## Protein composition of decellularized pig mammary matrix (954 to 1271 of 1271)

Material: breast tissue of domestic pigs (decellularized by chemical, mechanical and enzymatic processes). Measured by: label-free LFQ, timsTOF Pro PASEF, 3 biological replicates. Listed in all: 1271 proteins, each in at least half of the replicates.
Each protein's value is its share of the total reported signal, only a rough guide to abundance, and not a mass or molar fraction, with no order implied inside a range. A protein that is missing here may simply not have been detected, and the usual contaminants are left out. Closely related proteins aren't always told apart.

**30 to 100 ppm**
symbol,accession,protein
ACAT1,I3LP02,Acetyl-CoA acetyltransferase 1
AFP,A0A5G2QUE9,Alpha-fetoprotein
AGT,A0A5K1UCV8,Angiotensin 1-10
AIMP2,F1RFM7,Aminoacyl tRNA synthase complex-interacting multifunctional protein 2
ALDH18A1,F1SC47,Delta-1-pyrroline-5-carboxylate synthase
ALDH4A1,I3LNB4,Multifunctional fusion protein
ALDH7A1,A0A287ADK3,Aldehyde dehydrogenase 7 family member A1
ALOXE3,F1SSY7,Arachidonate lipoxygenase 3
ANKFY1,A0A287B5D6,Ankyrin repeat and FYVE domain containing 1
ANXA8,F1SEN1,Annexin
ApoN,Q68RU1,Ovarian and testicular apolipoprotein N
AZGP1,A0A287BJ64,"Alpha-2-glycoprotein 1, zinc-binding"
BPHL,A0A5G2R9J7,Biphenyl hydrolase like
C5,A0A287AWP8,Complement C5a anaphylatoxin
CCT6A,A0A5G2QHR6,Uncharacterized protein
CCT8,I3LCA2,CCT-theta
CD55,A0A286ZVF5,Uncharacterized protein
CDH13,A8D737,Cadherin-13
CLU,Q29549,Clusterin
COL17A1,I3LJA8,Collagen type XVII alpha 1 chain
CRYL1,A0A287BBM5,Lambda-crystallin homolog
CSNK2A1,A0A480PD02,Casein kinase II subunit alpha isoform X1
DAZAP1,A0A5G2QQX9,Uncharacterized protein
DBN1,A0A287A0I8,Drebrin 1
DDX1,F1SCS1,ATP-dependent RNA helicase DDX1
DECR1,A0A5G2QV44,"2,4-dienoyl-CoA reductase 1"
EEF1E1,A0A286ZWJ2,Eukaryotic translation elongation factor 1 epsilon-1 isoform 1
EHHADH,A0A287ACP9,Enoyl-CoA hydratase
EPHX2,A0A287AJ46,Bifunctional epoxide hydrolase 2
ERLIN2,A0A287BPU3,ER lipid raft associated 2
ERP44,A0A287B4Y1,Endoplasmic reticulum protein 44
EWSR1,A0A286ZXI2,EWS RNA binding protein 1
FAH,A0A5G2QPJ7,Fumarylacetoacetase
FH,A0A5S8M9X9,"Fumarate hydratase, mitochondrial"
FKBP10,F1S0M9,Peptidylprolyl isomerase
FKBP5,A0A287AQB9,Peptidylprolyl isomerase
FLOT1,A0A5S6GRJ5,Flotillin
FNTB,F1SA56,Protein farnesyltransferase subunit beta
GDI1,I3L893,Rab GDP dissociation inhibitor
GIMAP4,K9IVM5,GTPase IMAP family member 4
GPD1,A0A287BDV9,Glycerol-3-phosphate dehydrogenase
GPNMB,A0A287AME8,Glycoprotein nmb
HDAC2,A0A5G2QGU2,Histone deacetylase 2
HNRNPA0,A0A5G2QSH2,Uncharacterized protein
HNRNPC,A0A287AA79,Heterogeneous nuclear ribonucleoproteins C1/C2 isoform X2
HSPA4,A0A287B6J6,Heat shock 70 kDa protein 4
HSPE1,F1SMZ6,"10 kDa heat shock protein, mitochondrial"
IPO7,A0A287BNF6,Importin 7
ITPR2,A0A286ZSI5,Uncharacterized protein
LAP3,P28839,Cytosol aminopeptidase
LDHA,P00339,L-lactate dehydrogenase A chain
LOC396684,F1SCC7,SERPIN domain-containing protein
MCAM,K7GKE2,Uncharacterized protein
MCCC1,A0A287BB12,Methylcrotonoyl-CoA carboxylase 1
MYCBP2,F1RP77,RCR-type E3 ubiquitin transferase
MYH4,F1SS65,Myosin-4
MYL6,P60662,Myosin light polypeptide 6
NAGK,A0A286ZMD1,GlcNAc kinase
NCLN,A0A481CWD2,Nicalin
NIBAN1,K7GRN9,Niban apoptosis regulator 1
NUDT21,A0A286ZWI2,Cleavage and polyadenylation specificity factor subunit 5
PCCB,A0A2C9F392,"Propionyl-CoA carboxylase beta chain, mitochondrial"
PDXDC1,A0A5G2R089,Uncharacterized protein
PGRMC1,A0A5S6GB93,Membrane-associated progesterone receptor component 1
PHB,F2Z543,Prohibitin
PRPF19,B2CCY7,Pre-mRNA-processing factor 19
PSMD1,A0A5G2QUG8,26S proteasome non-ATPase regulatory subunit 1
PSMD11,F1RKW8,"Proteasome 26S subunit, non-ATPase 11"
PYCR1,A0A5G2QE95,Pyrroline-5-carboxylate reductase
QDPR,Q8MJ30,Dihydropteridine reductase
RAB14,Q52NJ6,Ras-related protein Rab-14
RAB2A,A0A480X841,"RAB2A, member RAS oncogene family"
RALB,I3LV17,Small monomeric GTPase
RBM39,A0A287BAQ0,RNA binding motif protein 39
RCN2,F1SJ93,Reticulocalbin 2
RENBP,K7GM41,GlcNAc 2-epimerase
RHOG,Q06AT6,Rho-related GTP-binding protein RhoG
RNPEP,A0A287AM26,Aminopeptidase B isoform a
ROCK1,A0A287ASJ3,Non-specific serine/threonine protein kinase
RPL10,Q29195,Large ribosomal subunit protein uL16
RPL13A,A0A287B929,60S ribosomal protein L13a
RPL26,I3L7Y1,KOW domain-containing protein
RPLP2,A0A287B7U0,60S acidic ribosomal protein P2
RPS2,I3LJ87,40S ribosomal protein S2
RSU1,F1RW98,Ras suppressor protein 1
RUVBL2,A0A5G2RC74,RuvB-like helicase
S100A8,C3S7K5,Protein S100
S100A9,F6Q697,S100 calcium binding protein A9
SCCPDH,A0A5G2QKI4,Sacchrp_dh_NADP domain-containing protein
SERPINB1,F2Z5B1,Leukocyte elastase inhibitor
SERPING1,A0A5K1UE53,Serpin family G member 1
SLC25A13,A0A5G2QU76,Solute carrier family 25 member 13
SMC3,A0A5G2QH30,Structural maintenance of chromosomes protein
SNRNP40,F1SVA6,Small nuclear ribonucleoprotein U5 subunit 40
SNX4,A0A287A9C0,Sorting nexin 4
SOD2,A0A287A4Z2,Superoxide dismutase
SOD3,I3LUD1,Superoxide dismutase
SPTLC1,A0A5G2R287,Serine palmitoyltransferase long chain base subunit 1
STAT3,A0A287BBE2,Signal transducer and activator of transcription
STOML2,A0A286ZSD7,Stomatin like 2
SUPT5H,A0A287BKE7,Transcription elongation factor SPT5
SYNE2,A0A287A506,Spectrin repeat containing nuclear envelope protein 2
TCHH,A0A287B108,Trichohyalin
TOLLIP,A0A5G2QEX3,Toll interacting protein
TOR1AIP1,A0A287B642,Torsin 1A interacting protein 1
TPM4,P67937,Tropomyosin alpha-4 chain
TST,F1SKL2,Sulfurtransferase
TTC37,F1RNV8,Tetratricopeptide repeat protein 37 isoform X1
UBA3,A0A287AU03,NEDD8-activating enzyme E1 catalytic subunit
UQCRC2,A0A5G2REY8,Ubiquinol-cytochrome c reductase core protein 2
USP14,A0A5G2R2E3,Ubiquitin carboxyl-terminal hydrolase
USP5,A0A5G2R3H5,Ubiquitin carboxyl-terminal hydrolase
VTN,P48819,Vitronectin

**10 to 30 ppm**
gene name,accession,protein name
A0A287BMT4,A0A287BMT4,Ig-like domain-containing protein
A0A5G2R7F0,A0A5G2R7F0,Glutathione transferase
ABCB7,A0A5G2QUZ8,ATP binding cassette subfamily B member 7
ACADL,P79274,"Long-chain specific acyl-CoA dehydrogenase, mitochondrial"
ACAT2,A0A287AHQ0,Acetyl-CoA acetyltransferase 2
ACE,A0A5G2QY75,Angiotensin-converting enzyme
ACSF2,A0A287AME7,Acyl-CoA synthetase family member 2
AGPAT3,B8XTR1,1-acyl-sn-glycerol-3-phosphate acyltransferase gamma isoform X1
AHNAK2,A0A287AE45,Uncharacterized protein
AK4,B1NI70,"Adenylate kinase 4, mitochondrial"
AKR1B1,P80276,Aldo-keto reductase family 1 member B1
AKR7A2,A0A5G2R0M9,Aldo_ket_red domain-containing protein
ALDH3B2,V9GZ89,Aldehyde dehydrogenase
ANXA9,A0A287ALZ9,Annexin
APEH,P19205,Acylamino-acid-releasing enzyme
APOE,P18650,Apolipoprotein E
ARL8B,A0A287B0I4,Uncharacterized protein
ARPC2,F1SS01,Arp2/3 complex 34 kDa subunit
ATP6V0A1,A0A5G2Q7E4,V-type proton ATPase subunit a
ATP6V1B2,F1RMZ8,Vacuolar proton pump subunit B
BCAT2,F1RL81,Branched-chain-amino-acid transaminase
C7,A0A5G2QSU4,Complement component C7
CAB39,A0A287AUZ3,Calcium binding protein 39
CAPZA2,Q29221,F-actin-capping protein subunit alpha-2
CAVIN3,F1RMM0,Caveolae associated protein 3
CBR1,Q28960,Carbonyl reductase [NADPH] 1
CCT5,A0A5G2QVV0,CCT-epsilon
CD109,F1RQH9,CD109 molecule
CEP192,A0A287ANM0,Centrosomal protein 192
CHD4,A0A287AAA4,DNA helicase
CHIA,I3LL32,Chitinase
CKB,I3LPB5,Creatine kinase
CLIP1,A0A287BD91,CAP-Gly domain containing linker protein 1
CNOT1,I3LIC6,CCR4-NOT transcription complex subunit 1
COMT,F1RHN3,Catechol O-methyltransferase
CP,K7GMZ8,Uncharacterized protein
CPA4,F1SNE0,Uncharacterized protein
CPT1A,F1RY67,Carnitine O-palmitoyltransferase
CSN3,F1RVB2,Kappa-casein
CSNK1A1,F2Z4Z4,Casein kinase I isoform alpha
CTNNB1,F6QAP1,Catenin beta 1
CTSA,F1SC70,Carboxypeptidase
CTSB,A1E295,Cathepsin B
CTSL,Q28944,Procathepsin L
CUL3,A0A287A2J9,Cullin 3
CYP2S1,A0A287A8C0,Uncharacterized protein
DBNL,A0A287ADG1,Drebrin like
DNM2,A0A287A7R6,Dynamin GTPase
EFTUD2,A0A287A5P3,116 kDa U5 small nuclear ribonucleoprotein component
EIF2B5,F1SG88,eIF-2B GDP-GTP exchange factor subunit epsilon
EIF2S1,A0A287A096,Eukaryotic translation initiation factor 2 subunit 1
EIF3B,M3TYC1,Eukaryotic translation initiation factor 3 subunit B
EIF3I,F1SV90,Eukaryotic translation initiation factor 3 subunit I
EIF4A3,A0A5G2QFK1,RNA helicase
EIF4G1,I3LMH4,Eukaryotic translation initiation factor 4 gamma 1
EIF4G2,A0A5G2RLT1,Eukaryotic translation initiation factor 4 gamma 2
EMD,A0A0U2ETD0,Emerin
EML4,A0A5G2QY25,EMAP like 4
EPB41L3,A0A287AV71,Erythrocyte membrane protein band 4.1 like 3
ETFB,A0A5G2R0H0,Electron transfer flavoprotein subunit beta
FAP,K7GQN2,Fibroblast activation protein alpha
FGD4,A0A287BMW9,Dynamin-1-like protein
GGH,A0A286ZMB2,Folate gamma-glutamyl hydrolase
GLG1,A0A5G2R7B7,Golgi apparatus protein 1
GNAS,A0A5G2QYC4,Guanine nucleotide-binding protein G(s) subunit alpha
GOLGA2,I3LSP4,Golgin subfamily A member 2
GPT,A0A287BMB4,Alanine aminotransferase 1
GSDMA,F1RXA6,Gasdermin A
GUSB,A0A2C9F3C0,Beta-glucuronidase
H6PD,A0A286ZYN1,Hexose-6-phosphate dehydrogenase/glucose 1-dehydrogenase
HADHB,A0A5G2QGB1,Uncharacterized protein
HARS1,F1RGD9,"Histidine--tRNA ligase, cytoplasmic"
HIP1R,F1REX8,Huntingtin interacting protein 1 related
HNRNPL,A0A287AJX7,Uncharacterized protein
HSD11B1,A0A287B2Z3,Hydroxysteroid 11-beta dehydrogenase 1
IGBP1,K7GQ35,Uncharacterized protein
JCHAIN,A0A5G2QR26,Joining chain of multimeric IgA and IgM
Jup,Q8WNW3,Junction plakoglobin
KARS1,F1S458,Lysine--tRNA ligase
KLK5,A0A286ZS23,Kallikrein related peptidase 5
KNG1,A0A5G2Q763,Kininogen 1
LARS1,A0A5G2R6F2,Leucyl-tRNA synthetase
LGMN,F1SD69,Legumain
LNPEP,F1RNT9,Leucyl and cystinyl aminopeptidase
LOC100516036,I3LUJ7,IF rod domain-containing protein
LOC100621844,A0A5G2RHE5,IF rod domain-containing protein
LOC110255360,F1RMQ6,VLIG-type G domain-containing protein
LPCAT2,A0A5G2RH51,Lysophosphatidylcholine acyltransferase 2
LPL,A0A5G2R4D8,Lipoprotein lipase
MACF1,A0A287BDC2,Microtubule actin crosslinking factor 1
MESD,A0A287AQS4,LDLR chaperone MESD
MIF,P80928,Macrophage migration inhibitory factor
MME,A0A287BPD6,Atriopeptidase
MMRN2,A0A5G2Q7Y9,Multimerin 2
MSH2,A0A287BTM5,DNA mismatch repair protein Msh2
MYO6,A0A5G2QW31,Unconventional myosin-6
NAA15,F1RRD3,"N-alpha-acetyltransferase 15, NatA auxiliary subunit"
NARS1,A0A287A133,Asparagine--tRNA ligase
NBAS,F1SCR9,NBAS subunit of NRZ tethering complex
NDUFA10,F1SIS9,"NADH dehydrogenase [ubiquinone] 1 alpha subcomplex subunit 10, mitochondrial"
NDUFA13,F1S6Q1,Complex I-B16.6
NDUFV1,F1RVN1,"NADH dehydrogenase [ubiquinone] flavoprotein 1, mitochondrial"
NFIC,A0A287AZ11,Nuclear factor 1
NPC1,F1SBB5,NPC intracellular cholesterol transporter 1
NRDC,A0A287AKE0,Nardilysin convertase
NUCKS1,A0A287AWH5,Nuclear casein kinase and cyclin dependent kinase substrate 1
NUDT3,A0A5G2QEC7,S10_plectin domain-containing protein
NUP155,A0A5G2QKF1,Nucleoporin 155
OAS1,Q29599,2'-5'-oligoadenylate synthase 1
OSBPL9,A0A5G2QZ49,Oxysterol-binding protein
OTUB1,C5H0C6,Ubiquitin thioesterase
P4HA2,I3L769,Procollagen-proline 4-dioxygenase
PA2G4,A0A286ZYQ6,Peptidase_M24 domain-containing protein
PARVA,A0A5G2QCR7,Parvin alpha
PDIA4,F1SAD9,Protein disulfide-isomerase
PFKM,A0A286ZKJ2,ATP-dependent 6-phosphofructokinase
PGLS,A0A287APK0,6-phosphogluconolactonase
PICALM,A0A287B808,Phosphatidylinositol binding clathrin assembly protein
PLXDC2,A0A287BE48,Plexin domain containing 2
POF1B,F1S1P8,POF1B actin binding protein
POGLUT3,A0A5G2QVD9,CAP10 domain-containing protein
PPM1G,A0A5G2QCX4,"Protein phosphatase, Mg2+/Mn2+ dependent 1G"
PPP1CA,Q2EHH8,Serine/threonine-protein phosphatase
PPP2CB,A0A5G2R6Q5,Serine/threonine-protein phosphatase
PRKACA,A0A287ACC3,cAMP-dependent protein kinase
PRKAR2A,A0A287AEK2,cAMP-dependent protein kinase type II-alpha regulatory subunit
PRKAR2B,A0A286ZNQ7,Protein kinase cAMP-dependent type II regulatory subunit beta
PRMT1,A0A5G2QA32,Protein arginine methyltransferase 1
PRPSAP2,A0A286ZL27,Pribosyltran_N domain-containing protein
PSAT1,A0A5G2RJV1,Phosphohydroxythreonine aminotransferase
PSMC6,A0A286ZXG4,"Proteasome 26S subunit, ATPase 6"
PSMD13,F1RGC9,26S proteasome non-ATPase regulatory subunit 13
PSPC1,A0A5G2QSW0,Paraspeckle component 1
PTGFRN,F1SAY0,Prostaglandin F2 receptor inhibitor
PTK2,A0A287BRP4,Non-specific protein-tyrosine kinase
PYGM,A0A287B6I2,"Alpha-1,4 glucan phosphorylase"
RAB11B,A0A5G2RBP9,Uncharacterized protein
RAB35,A0A287BFE6,"RAB35, member RAS oncogene family"
RAB3D,A0A287BLN4,Ras-related protein Rab-3
RAB8A,A0A287B2E5,"RAB8A, member RAS oncogene family"
RAP2A,Q06AU2,Ras-related protein Rap-2a
RBM14,A0A287B401,RNA binding motif protein 14
RNH1,P10775,Ribonuclease inhibitor
RPA1,F1RHH4,Replication protein A subunit
RPL32,Q6QAT0,Large ribosomal subunit protein eL32
RPL5,A0A287ASD0,60S ribosomal protein L5
RPLP1,F1SIT7,60S acidic ribosomal protein P1
RPS12,P46405,Small ribosomal subunit protein eS12
RPS19,F1RGG1,40S ribosomal protein S19
RUVBL1,F1SPF6,RuvB-like helicase
SARS1,F1S5Z3,Seryl-tRNA synthetase
SCARB2,A0A5G2QYV6,Scavenger receptor class B member 2
SCEL,F1RP76,Sciellin
SCGN,Q06A97,Secretagogin
SEPTIN11,F1RYS5,Septin
SH3GL1,A0A287ATU2,"SH3 domain containing GRB2 like 1, endophilin A2"
SPTBN2,A0A286ZNA8,Spectrin beta chain
SRI,A0A5G2QF28,Sorcin
SRSF10,A0A287B770,Serine and arginine rich splicing factor 10
SSC5D,A0A287B9S8,Scavenger receptor cysteine rich family member with 5 domains
STAT5A,A0A287AQI9,Signal transducer and activator of transcription
STIP1,I3LNG8,Stress induced phosphoprotein 1
SUCLG2,A0A287BA45,Succinate--CoA ligase
TAGLN2,A0A287AK21,Transgelin
TCIRG1,A0A5K1VS82,V-type proton ATPase subunit a
THOP1,A0A287AV25,Thimet oligopeptidase
TKFC,F1RKQ4,Triokinase/FMN cyclase
TMED9,F1S3E0,Transmembrane emp24 domain-containing protein 9
TMX1,A0A286ZVL1,Thioredoxin related transmembrane protein 1
TPD52,A0A286ZLX7,Tumor protein D52
TTR,A0A5G2QIE9,Transthyretin
UBE2L3,B8Y648,Ubiquitin-conjugating enzyme E2L 3
UBE2V1,A0A5G2RJK2,Ubiquitin conjugating enzyme E2 V1
VPS26A,A0A287B900,"VPS26, retromer complex component A"
XPNPEP1,K9IVF7,"X-prolyl aminopeptidase (Aminopeptidase P) 1, soluble"
XPO7,I3LJC4,Exportin 7
YWHAG,F2Z4Z1,Uncharacterized protein
YWHAQ,A0A5G2QZA1,14-3-3 protein theta

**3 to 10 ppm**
gene,accession,protein name
CABP1,A0A5G2R9R8,Malectin domain-containing protein
CRYAB,Q7M2W6,Alpha-crystallin B chain
CYB5A,A0A5G2RAT8,Cytochrome b5
DDB1,F1RIE2,DNA damage-binding protein 1
DHRS4,A0A2C9F352,Dehydrogenase/reductase SDR family member 4
GAN,A0A5G2QGY3,Gigaxonin
GBA1,Q70KH2,Lysosomal acid glucosylceramidase
I3LG91,I3LG91,Uncharacterized protein
LGALS7,B7U2G7,Galectin
LOC110262184,A0A287APX3,Enoyl reductase (ER) domain-containing protein
LRRC59,I3L9M7,Leucine rich repeat containing 59
NRP1,F1RVE6,Neuropilin
PDGFRB,A0A5K1VAR5,Platelet-derived growth factor receptor beta
PEPD,F1RNW4,Peptidase D
PKP1,I3LGN8,Plakophilin 1
PLS3,K7GQS5,Plastin 3
PPL,F1RK90,Periplakin
PSMA5,F2Z5K2,Proteasome subunit alpha type-5
PSMB3,A0A286ZN52,Proteasome subunit beta
RO60,A0A5G2QY70,"Ro60, Y RNA binding protein"
SERPINB2,A0A287AND4,Serpin family B member 2
SERPINB5,F1SMW3,Serpin B5
TPP2,A0A287BD60,Tripeptidyl-peptidase 2
USP7,F1RKZ6,Ubiquitin carboxyl-terminal hydrolase 7

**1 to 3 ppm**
symbol,accession,protein name
LOC110260322,I3LQM8,Filaggrin
MYBBP1A,A0A286ZYY8,MYB binding protein 1a
SERPINB8,F1SMX7,Serpin B8 isoform a